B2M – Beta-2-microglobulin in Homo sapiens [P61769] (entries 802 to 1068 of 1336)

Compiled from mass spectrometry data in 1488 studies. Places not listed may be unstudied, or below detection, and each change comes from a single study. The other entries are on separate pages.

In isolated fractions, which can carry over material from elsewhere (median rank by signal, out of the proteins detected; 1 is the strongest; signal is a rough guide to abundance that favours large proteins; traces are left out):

  HCC4006 cells, culture medium; #42 of 850 (1 study)
  adipocytes, culture medium; #58 of 1600 (1 study)
  DOK cells, migrasomes; #72 of 2300 (1 study)
  H1975 cells, culture medium; #39 of 640 (1 study)
  glomerulus, cellular fraction; #76 of 2300 (1 study)
  breast milk, milk serum; #23 of 200 (1 study)
  BT-549 cells, extracellular vesicles; #18 of 110 (1 study)
  pancreatic cancer cell lines, cell surface; #100 of 3600 (1 study)
  bronchial epithelial cells, mucus; #110 of 4000 (1 study)
  U937-derived macrophages, culture medium; #23 of 180 (1 study)
  mesenchymal stromal cells, extracellular vesicles; #82 of 2200 (1 study)
  MCF-7 cells, culture medium; #43 of 580 (1 study)
  iPSC-derived astrocytes, extracellular vesicles; #110 of 3600 (1 study)
  adipose-derived stem cells, culture medium; #48 of 700 (1 study)
  16HBE14o- cells, microvesicles; #110 of 3800 (1 study)
  BV-173 cells, cell surface; #94 of 2500 (1 study)
  ARPE-19 cells, late endosomes; #92 of 2400 (1 study)
  vascular smooth muscle cells, extracellular vesicles; #120 of 3900 (1 study)
  hBMSC-TERT cells, culture medium; #26 of 180 (1 study)
  HT-29 cells, extracellular vesicles; #96 of 2300 (1 study)
  keratinocytes, culture medium; #75 of 1400 (2 studies, 51 to 99)
  CD8+ T cell blasts, extracellular vesicles; #17 of 71 (1 study)
  NCI-H2081 cells, culture medium; #80 of 1400 (1 study)
  MDA-MB-231 cells, extracellular vesicles; #82 of 1500 (8 studies, middle half 62 to 190)
  16HBE14o- cells, microvesicles (Homo sapiens with Mycobacteroides abscessus); #140 of 4500 (1 study)
  virions (Human betaherpesvirus 5 with Homo sapiens); #120 of 2800 (1 study)
  platelets, extracellular vesicles; #56 of 570 (2 studies, 10 to 100)
  amniotic mesenchymal stem cells, culture medium; #73 of 970 (1 study)
  HepG2 cells, culture medium; #80 of 1100 (1 study)
  RS4;11 cells, cell surface; #120 of 2600 (1 study)
  urine, extracellular vesicles; #99 of 1700 (5 studies, 47 to 240)
  RL95-2 cells, extracellular vesicles; #93 of 1400 (1 study)
  MDA-MB-231 cells, membranes; #160 of 4300 (1 study)
  CD138+ myeloma plasma cells, cell surface; #57 of 510 (1 study)
  pancreatic cancer stem cells, culture medium; #95 of 1400 (1 study)
  dermal fibroblasts, extracellular matrix; #96 of 1400 (1 study)
  HaCaT cells, culture medium; #90 of 1200 (2 studies, 12 to 170)
  ARPE-19 cells, extracellular vesicles; #110 of 1700 (1 study)
  cerebral cortex, microvessels; #210 of 6100 (1 study)
  HCT116 cells, membranes; #160 of 3800 (1 study)
  HCC4011 cells, culture medium; #79 of 850 (1 study)
  MDA-MB-231 cells, mitochondria; #120 of 2100 (1 study)
  AsPC-1 cells, culture medium; #100 of 1300 (1 study)
  U2OS cells, mitochondrial membranes; #160 of 3600 (1 study)
  glioblastoma cells, culture medium; #140 of 2300 (2 studies, 31 to 240)
  pancreatic cancer cells, culture medium; #110 of 1300 (1 study)
  bone marrow, extracellular vesicles; #90 of 950 (1 study)
  salivary pellicle, pellicle; #48 of 260 (1 study)
  neuroblastoma tumoroids, culture medium; #110 of 1200 (1 study)
  SK-MEL-147 cells, extracellular vesicles; #71 of 500 (1 study)
  C91/PL cells, virions (Homo sapiens with Human T-lymphotropic virus 1); #150 of 2100 (1 study)
  OMM2.5 cells, extracellular vesicles; #130 of 1600 (1 study)
  A549 cells, culture medium; #170 of 2900 (2 studies, 130 to 220)
  BEL-1 cells, cell surface; #160 of 2300 (1 study)
  induced pluripotent stem cells, culture medium; #130 of 1600 (1 study)
  Caco-2 cells, extracellular vesicles; #140 of 1700 (1 study)
  engineered vascular tissue, soluble extract; #310 of 8100 (1 study)
  platelets, secretome; #150 of 1900 (1 study)
  MCF-12F cells, mitochondria; #160 of 2100 (1 study)
  A3.01 cells, extracellular vesicles; #98 of 770 (1 study)
  P493-6 cells, membranes; #190 of 2700 (1 study)
  THP-1 macrophages, lipid droplets; #150 of 1600 (1 study)
  HEK293T cells, culture medium; #150 of 1600 (1 study)
  MRC-5 cells, extracellular vesicles; #110 of 830 (1 study)
  MDA-MB-231 cells, cell surface; #81 of 450 (1 study)
  umbilical vein endothelial cells, mitochondria; #210 of 2900 (1 study)
  RKO cells, culture medium; #190 of 2200 (1 study)
  PANC-1 cells, culture medium; #160 of 1600 (3 studies, 29 to 200)
  KM12L4a cells, culture medium; #220 of 2700 (1 study)
  synovial fluid, depleted of abundant proteins; #78 of 350 (1 study)
  AC16 cells, extracellular vesicles; #190 of 2000 (1 study)
  cerebrospinal fluid, extracellular vesicles; #150 of 1300 (1 study)
  colorectal cancer cell lines, culture medium; #270 of 4100 (1 study)
  skin, amyloid fibril extract; #190 of 1900 (1 study)
  NBL-S cells, plasma membrane; #310 of 4800 (1 study)
  JEG-3 cells, extracellular vesicles; #180 of 1600 (1 study)
  SUIT-2 cells, culture medium; #200 of 1900 (1 study)
  amniotic epithelial cells, culture medium; #140 of 890 (1 study)
  osteochondral explant culture medium, culture medium; #99 of 450 (1 study)
  hTERT-RPE1 cells, culture medium; #110 of 540 (1 study)
  MDA-MB-231 cells, culture medium; #230 of 2300 (4 studies, 25 to 400)
  amniotic fluid, extracellular vesicles; #280 of 3400 (2 studies, 130 to 430)
  placental mesenchymal stromal cells, extracellular vesicles; #140 of 880 (1 study)
  fibroblasts, mitochondria; #240 of 2300 (1 study)
  blood plasma, depleted of abundant proteins; #160 of 930 (14 studies, middle half 130 to 200)
  3D bone model, culture medium; #240 of 2300 (1 study)
  fibroblasts, culture medium; #120 of 510 (2 studies, 90 to 150)
  HCT116 cells, extracellular vesicles; #240 of 1800 (1 study)
  brain microvascular endothelial cells, extracellular vesicles; #220 of 1500 (1 study)
  HNSCC cell lines, culture medium; #300 of 3000 (1 study)
  kidney tubulointerstitium, extracellular matrix-enriched fraction; #220 of 1500 (1 study)
  LN-18 cells, culture medium; #130 of 510 (1 study)
  MDA-MB-468 cells, culture medium; #290 of 2400 (1 study)
  T98G cells, culture medium; #120 of 450 (1 study)
  blood plasma, extracellular vesicles; #170 of 830 (5 studies, 100 to 270)
  ascites, extracellular vesicles; #240 of 1600 (2 studies, 55 to 420)
  MDA-MB-231 cells, nucleus; #410 of 4600 (1 study)
  apoptotic bodies, extracellular vesicles; #290 of 2200 (1 study)
  JEG-3 cells, extracellular vesicles (Homo sapiens with Zika virus); #250 of 1600 (1 study)
  endometrial stromal cells, culture medium; #150 of 620 (1 study)
  cancer-associated fibroblasts, culture medium; #400 of 4100 (1 study)
  kidney tubulointerstitium, cellular fraction; #280 of 2000 (1 study)
  T47D cells, mitochondria; #290 of 2100 (1 study)
  appendix, lysosome-enriched fraction; #300 of 2100 (1 study)
  MCF10A cells, extracellular vesicles; #230 of 1300 (2 studies, 190 to 280)
  HUVEC, culture medium; #360 of 3100 (1 study)
  MEG-01 cells, secretome; #320 of 2300 (1 study)
  leukocyte- and platelet-rich fibrin, culture medium; #200 of 900 (1 study)
  cerebrospinal fluid, bead-enriched fraction; #260 of 1500 (1 study)
  umbilical vein endothelial cells, mitochondria (Homo sapiens with Acinetobacter baumannii); #350 of 2600 (1 study)
  foreskin fibroblasts, cytoplasm; #530 of 5900 (1 study)
  blood serum, depleted of abundant proteins; #190 of 740 (7 studies, 73 to 300)
  cardiac progenitor cells, extracellular vesicles; #230 of 1100 (1 study)
  HEK293 cells, mitochondria; #400 of 3100 (4 studies, 250 to 600)
  lung, soluble fraction; #340 of 2300 (1 study)
  H1703 cells, culture medium; #240 of 1100 (1 study)
  HBEC34-KT cells, culture medium; #270 of 1400 (1 study)
  pancreatic cancer cell lines, culture medium; #400 of 2900 (2 studies, 110 to 680)
  neutrophils, neutrophil extracellular traps; #190 of 640 (1 study)
  wound fluid, peptide fraction (<30 kDa filtrate); #220 of 840 (1 study)
  glioblastoma cells, mitochondria-associated membranes; #640 of 7500 (1 study)
  H3255 cells, culture medium; #220 of 840 (1 study)
  RPE1 cells, DNA-protein cross-links; #360 of 2200 (1 study)
  brain microvascular endothelial cells, extracellular vesicles (Homo sapiens with Escherichia coli); #270 of 1200 (1 study)
  SW1573 cells, culture medium; #240 of 970 (1 study)
  spinal microtissues, culture medium; #220 of 830 (1 study)
  SiHa cells, cytoplasm; #360 of 2200 (1 study)
  bronchoalveolar lavage fluid, depleted of abundant proteins; #210 of 720 (1 study)
  breast adipose tissue, extracellular vesicles; #380 of 2300 (1 study)
  16HBE14o- cells, extracellular vesicles; #280 of 1200 (1 study)
  fibroblasts, mitochondria-enriched membranes; #460 of 3100 (1 study)
  MCF-7 cells, extracellular vesicles; #400 of 2100 (1 study)
  HPDE cells, culture medium; #400 of 2000 (1 study)
  stomach, ultrafiltrate below 10 kDa; #380 of 1700 (1 study)
  PLB-985 cells, extracellular vesicles (Homo sapiens with Aspergillus fumigatus); #360 of 1500 (1 study)
  MCF7 cells, membrane and organelle fraction; #400 of 1800 (1 study)
  PLB-985 cells, extracellular vesicles; #360 of 1500 (1 study)
  SK-N-AS cells, plasma membrane; #620 of 4400 (1 study)
  Jurkat cells, extracellular vesicles; #610 of 4100 (2 studies, 340 to 880)
  MDA-MB-231 cells, cytosol; #630 of 4200 (1 study)
  H2228 cells, culture medium; #360 of 1300 (1 study)
  lung cancer cell lines, culture medium; #660 of 4100 (1 study)
  seminal plasma, extracellular vesicles; #490 of 2200 (1 study)
  lung, insoluble fraction; #390 of 1400 (1 study)
  PANC-1 cells, extracellular vesicles; #530 of 2500 (1 study)
  Ewing sarcoma xenograft tumors, plasma membrane (Homo sapiens with Mus musculus); #450 of 1800 (1 study)
  breast fibroblasts, extracellular vesicles; #460 of 1900 (1 study)
  liver, RIPA-soluble fraction; #520 of 2200 (1 study)
  HCT116 cells, mitochondria; #570 of 2700 (1 study)
  hippocampus, RIPA buffer extract; #710 of 4200 (1 study)
  HEK293T cells, extracellular vesicles; #560 of 2500 (1 study)
  A549 cells, late endosomes (Homo sapiens with Influenza A virus); #940 of 7200 (1 study)
  skin, cellular extract; #430 of 1500 (1 study)
  A549 cells, early endosomes (Homo sapiens with Influenza A virus); #1000 of 7400 (1 study)
  Expi293F cells, extracellular vesicles; #650 of 2900 (1 study)
  liver, microsomes; #760 of 3800 (1 study)
  MIHA cells, extracellular vesicles; #530 of 1800 (1 study)
  MIA PaCa-2 cells, membranes; #610 of 2300 (1 study)
  liver, low-speed pellet; #760 of 3600 (1 study)
  retina, lysis buffer extract; #860 of 4400 (1 study)
  HAP1 cells, mitochondria; #680 of 2700 (1 study)
  U2OS cells, mitochondria-enriched membranes; #820 of 3900 (1 study)
  neuroblastoma xenograft, plasma membrane; #900 of 4300 (1 study)
  KG-1a cells, SMA-resistant membranes; #740 of 2700 (1 study)
  SH-SY5Y cells, plasma membrane; #980 of 4600 (1 study)
  LAPC-4 cells, extracellular vesicles; #1100 of 5600 (1 study)
  retina, RIPA buffer extract; #1000 of 4600 (1 study)
  NLF cells, plasma membrane; #1000 of 4300 (1 study)
  BEAS-2B cells, cytoplasm; #1000 of 3800 (1 study)
  engineered vascular tissue, ECM-enriched extract (guanidine); #1500 of 7800 (1 study)
  SK-N-BE(2)-C cells, plasma membrane; #1200 of 4900 (1 study)
  HEK293 cells, soluble fraction; #1200 of 4200 (1 study)

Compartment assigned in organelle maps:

  plasma membrane; MRC-5 cells, fibroblasts, HFFF2 cells, U2OS cells, HEK293 cells, SGBS preadipocytes

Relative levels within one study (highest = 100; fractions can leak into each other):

  urinary tract cancer cells 100, central nervous system cancer cell lines 94, upper aerodigestive tract cancer cell lines 88, bone cancer cell lines 82, down to soft tissue cancer cell lines 18
  hCMEC/D3 cells plasma membrane 100, hCMEC/D3 cells crude membranes 63, HBMEC/ciB cells plasma membrane 53, HBMEC/ciB cells crude membranes 31
  HCC70 cells 100, HCC1187 cells 80, HCC1937 cells 78, BT-549 cells 66, down to MCF7 cells 21
  HCC38 cells 100, SUM149PT cells 64, BT-20 cells 49, HCC1143 cells 39, down to MDA-MB-157 cells 17
  HCC1937 cells 100, MDA-MB-231 cells 80, MDA-MB-468 cells 50, BT-549 cells 42, down to SUM185PE cells 21
  Kupffer cells 100, liver sinusoidal endothelial cells 31, hepatic stellate cells 16, hepatocytes 15
  HT-29 cells 100, RKO cells 76, induced pluripotent stem cells 21
  foreskin fibroblasts 100, embryoid bodies 39, embryonic stem cells 32
  foreskin fibroblasts 100, embryoid bodies 46, embryonic stem cells 40
  SUP-B15 cells cell surface 100, TOM-1 cells cell surface 91, EBV B lymphoblastoid cells cell surface 40, SEM cells cell surface 27, down to BEL-1 cells cell surface 4
  epidermis 100, subcutis 94, dermis 93, stratum corneum 41
  dermal fibroblasts culture medium 100, adipose-derived mesenchymal stromal cells culture medium 72, dermal fibroblasts extracellular vesicles 9, adipose-derived mesenchymal stromal cells extracellular vesicles 7
  SD-1 cells 100, SET-2 cells 76, SKM-1 cells 63, MM1 cells 60, down to UT-7 cells 9
  RPMI-7951 cells 100, SK-MEL-3 cells 63, SH-4 cells 25, G-361 cells 19, down to SK-MEL-1 cells 13
  COG-LL-356h cells 100, CCRF-SB cells 91, SUP-B15 cells 76, TALL-104 cells 70, down to Kasumi-9 cells 18
  COG-LL-356h cells 100, COG-LL-355h cells 88, SUP-B15 cells 67, CCRF-SB cells 67, down to MOLT-14 cells 6
  SU.86.86 cells 100, KYSE-270 cells 41, TT cells 23, COR-L24 cells 2
  foreskin fibroblasts 100, embryonic stem cells 11, 2102Ep cells 3
  Jurkat cells 100, SK-N-AS cells 53, CAL-33 cells 48, HEK293T cells 14
  pelvis 100, vertebra 48, skull 31
  stromal vascular fraction 100, white adipose tissue 57, adipocytes 22
  SNU-387 cells 100, PLC/PRF/5 cells 16, HuH-1 cells 13, HLF cells 12, down to HuH-6 cells 1
  LPS141 cells 100, A431 cells 97, NCI-H1975 cells 81, NCI-H2030 cells 71, down to K562 cells 6
  Panc 10.05 cells 100, PANC-1 cells 54, AsPC-1 cells 30, HPAC cells 16, down to MIA PaCa-2 cells 4
  GAMG cells 100, Jurkat cells 72, RKO cells 40, HepG2 cells 27, down to LNCaP cells 2
  SNU-387 cells 100, PH5CH-LTm cells 19, PLC/PRF/5 cells 16, PH5CM-LTb1 cells 15, down to Huh-6 cells 1
  NCI-H1437 cells culture medium 100, NCI-H1975 cells culture medium 61, NCI-H23 cells culture medium 8
  GIN8 cells membranes 100, GIN28 cells membranes 33, GIN31 cells membranes 18, astrocytes membranes 7
  CaOV3 cells 100, A2780 cells 51, SK-OV-3 cells 49, JHOC-5 cells 41, down to NIH:OVCAR-3 cells 8
  MDA-MB-231 cells mitochondria 100, MCF-12F cells mitochondria 59, T47D cells mitochondria 33
  NOMO-1 cells 100, MOLM-16 cells 38, K562 cells 11
  MDA-MB-231 cells 100, MCF10A cells 51, BT-549 cells 38
  fractions of MDA-MB-231 cells: large extracellular vesicles 100, blebbisomes 60, motile vesicles 54, small extracellular vesicles 8

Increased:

  human 1BR3-hTERT immortalized fibroblasts | 6 Gy irradiation (48 h) vs untreated, in PBRM1 knockout cells | 1.5-fold (n=2)
  human A375 melanoma cells | A922500 (DGAT1 inhibitor, 72 h) vs untreated | 1.5-fold (n=3)
  human A375 melanoma cells | BRAF inhibitor-resistant vs sensitive A375 cells | 3.3-fold (n=3)
  human A375 melanoma cells | CR-1-31-B (10 nM, 36 h) vs DMSO | 1.8-fold (n=4)
  human A549 cells | PR8 wild-type influenza A virus infection vs mock | 3-fold (n=6)
  human A549 cells | PR8 virus with NS1 F103/M106 infection vs mock | 1.9-fold (n=6)
  human A549 cells | NS1 G184R vs NS1 G184 virus (dsRNA-binding mutant, F103/M106 background) | 2-fold (n=6)
  human A549 cells expressing doxycycline-induced V5-tagged proteins | IFNα (500 U/ml, 16 h) vs no IFNα, in V5-EGFP expressing cells | 2.9-fold (n=3)
  human A549 cells with doxycycline-induced expression of a V5-tagged protein | interferon alpha (500 U/mL, 16 h) vs untreated, in eGFP-expressing cells | 3.2-fold (n=3)
  human A549 cells | influenza A virus infection (18 h) vs mock | 2.7-fold (n=3)
  human A549 lung epithelial cells carrying an ISG15-promoter Renilla reporter (AIR cells) | IFN-beta deltaS13 10x vs mock | 6.3-fold (n=3)
  human stem cell-derived lung alveolar type II epithelial cells | nsp15 H235A EndoU mutant vs wild-type SARS-CoV-2 (48 h) | 2.4-fold (n=3)
  human stem cell-derived lung alveolar type II epithelial cells | nsp15 H235A EndoU mutant vs wild-type SARS-CoV-2 (72 h) | 4.2-fold (n=3)
  human stem cell-derived lung alveolar type II epithelial cells | nsp15 K290A EndoU mutant vs wild-type SARS-CoV-2 (72 h) | 4.9-fold (n=3)
  ascending colon biopsies from pediatric patients | Crohn's disease affected area vs control | 1.6-fold (n=32)
  primary B cells isolated from human peripheral blood and cultured | EBV infection (28 days) vs uninfected | 1.5-fold (n=3)
  chromatin fraction of human BLaER1 cells | 24 h after induction vs uninduced, both DMSO vehicle | 2.6-fold (n=3)
  sorted CD14++CD16- classical blood monocytes of adults | ARDS vs healthy control | 2-fold (n=4)
  human blood outgrowth endothelial cells grown in culture | interferon gamma vs untreated | 3.1-fold (n=3)
  Top14 abundant-protein-depleted blood plasma from adult humans | COVID-19 pneumonia vs healthy donors | 2.5-fold (n=10)
  blood plasma of children | MIS-C acute stage vs febrile viral infection | 2.6-fold (n=16)
  immunodepleted blood plasma of adult volunteers in a typhoid challenge study | wild-type toxigenic S. Typhi infection at diagnosis vs baseline before infection | 4.9-fold (n=10)
  immunodepleted blood plasma of adult volunteers in a typhoid challenge study | toxin-negative S. Typhi infection at diagnosis vs baseline before infection | 1.9-fold (n=10)
  extracellular vesicles isolated from human blood plasma | severe vs mild COVID-19 | 4.3-fold (n=8)
  serum from human adults | ARDS vs healthy controls | 3.8-fold (n=5)
  brain tissue from human donors | c9+FTLD-TDP vs healthy control | 1.7-fold (n=10)
  cultured human brain endothelial cells | interferon gamma vs untreated | 4.8-fold (n=3)
  human BT-12 atypical teratoid/rhabdoid tumor cells | KIF3A knockdown vs control siRNA | 2.2-fold (n=4)
  human BT474 breast cancer cells | 20 µM E2 vs untreated | 7.4-fold (n=4)
  human BxPC-3 pancreatic ductal adenocarcinoma cells | RS-35d (20 µM, 24 h) vs DMSO vehicle | 4.7-fold (n=3)
  human Caco-2 cells | TNFa-mix vs untreated | 14-fold (n=6)
  human Caco-2 cells | SARS-CoV-2 infection (24 h) vs mock | 1.3-fold (n=3)
  human Calu-3 lung adenocarcinoma cells | ancestral SARS-CoV-2 (3 days) vs UV-inactivated ancestral virus | 2.1-fold (n=3)
  human Calu-3 lung adenocarcinoma cells | ancestral SARS-CoV-2 (3 days) vs not infected | 2.1-fold (n=3)
  human Calu-3 lung adenocarcinoma cells | alpha variant SARS-CoV-2 (3 days) vs not infected | 1.9-fold (n=3)
  human Calu-3 lung adenocarcinoma cells | ancestral SARS-CoV-2 (7 days) vs UV-inactivated ancestral virus | 2.9-fold (n=3); this study has 2 more such comparisons
  cultured human cardiac endothelial cells | interferon gamma vs untreated | 3.2-fold (n=3)
  engineered cardiac microtissues from human embryonic stem cell-derived cardiomyocytes and fibroblasts | hESC-macrophage engraftment vs no macrophages, day 3 | 1.6-fold (n=7)
  engineered cardiac microtissues from human embryonic stem cell-derived cardiomyocytes and fibroblasts | hESC-macrophage engraftment vs no macrophages, day 14 | 2.4-fold (n=9)
  primary chronic lymphocytic leukemia B cells from peripheral blood of patients, cultured ex vivo | 7 h after BCR stimulation vs before stimulation | 1.6-fold (n=6)
  primary chronic lymphocytic leukemia B cells from peripheral blood of patients, cultured ex vivo | 12 h after BCR stimulation vs before stimulation | 2-fold (n=6)
  primary chronic lymphocytic leukemia B cells from peripheral blood of patients, cultured ex vivo | 24 h after BCR stimulation vs before stimulation | 2.2-fold (n=6)
  primary chronic lymphocytic leukemia B cells from peripheral blood of patients, cultured ex vivo | 48 h after BCR stimulation vs before stimulation | 3.2-fold (n=6)
  primary chronic lymphocytic leukemia B cells from peripheral blood of patients, cultured ex vivo | 96 h after BCR stimulation vs before stimulation | 3.5-fold (n=6)
  colon mucosa from surgical resections of humans | inflamed Crohn's disease vs non-IBD control | 1.7-fold (n=8)
  differentiated epithelial cells of human colon organoids grown in vitro vs stem cells of human colon organoids grown in vitro | differentiated cells vs stem cells | 2.1-fold (n=3)
  goblet cells of human colon organoids grown in vitro vs stem cells of human colon organoids grown in vitro | goblet cells vs stem cells | 2-fold (n=3)
  colorectal cancer patient-derived organoid cells expanded in culture | interferon gamma (600 ng/ml, 48 h) vs DMSO vehicle control | 7.2-fold (n=3)
  primary human coronary artery endothelial cells cultured for 7 days | 1% O2 vs 20% O2 for 7 days | 1.9-fold (n=5)
  conditioned basal media from primary human coronary artery smooth muscle cells | wild-type anastellin (30 µM, 24 h) vs untreated | 3.5-fold (n=3)
  conditioned basal media from primary human coronary artery smooth muscle cells | L37AY40A mutant anastellin (30 µM, 24 h) vs untreated | 6.3-fold (n=3)
  cultured human cells | STM METTL3 inhibitor vs DMSO | 1.4-fold (n=4)
  extracellular matrix purified from cultured human dermal fibroblasts with inducible shRNA, treated with sorbitol | doxycycline-induced anti-PRSS35 shRNA vs anti-PRSS35 shRNA without doxycycline (DMSO) | 2.9-fold (n=3)
  pan-cytokeratin-positive keratinocytes laser-microdissected from FFPE skin biopsies of people | DRESS vs healthy skin | 1.7-fold (n=5)
  esophageal biopsies from people | active eosinophilic esophagitis vs controls without active disease | 2.8-fold (n=15)
  esophageal biopsies from humans | Barrett's esophagus vs normal esophagus | 2.1-fold (n=5)
  laser-microdissected epithelial cells from human fallopian tube lesions and high-grade serous carcinoma | invasive carcinoma vs FOXJ1-negative epithelium | 1.8-fold (n=6)
  human gingival fibroblasts cultured in vitro | HSV-1 infection 48 h vs 0 h | 2.3-fold (n=3)
  human gingival fibroblasts cultured in vitro | HSV-1 infection 72 h vs 0 h | 2.5-fold (n=3)
  human GSC456 glioblastoma stem cells | YRDC knockdown vs control knockdown, both in high threonine medium | 1.4-fold (n=4)
  human HaCaT keratinocyte cell pellets | IL-1β vs vehicle control | 2.9-fold (n=5)